Title: Pyrrolidine

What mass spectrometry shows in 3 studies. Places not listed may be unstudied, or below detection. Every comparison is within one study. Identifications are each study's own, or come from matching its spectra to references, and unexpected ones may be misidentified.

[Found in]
- esophagus (Homo sapiens) | 1 study
- blood plasma (Homo sapiens) | 1 study
- liver (Macaca fascicularis) | 1 study
- hepatic portal vein serum (Macaca fascicularis) | 1 study